Title: Oryza sativa Os06g0232000 – Os06g0232000 protein [Q7XXQ8]

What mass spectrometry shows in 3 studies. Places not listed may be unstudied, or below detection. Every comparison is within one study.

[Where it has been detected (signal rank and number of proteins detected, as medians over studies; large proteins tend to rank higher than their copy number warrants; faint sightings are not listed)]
  shoot (Oryza sativa with Rhizoctonia solani) | #540 of 4300 (1 study)
  shoot | #560 of 4300 (1 study)
  leaf | #3100 of 8200 (2 studies, 1300 to 4800)

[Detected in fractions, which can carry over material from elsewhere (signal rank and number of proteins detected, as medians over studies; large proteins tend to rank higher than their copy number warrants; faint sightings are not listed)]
  shoot, extracellular vesicles | #1200 of 3900 (1 study)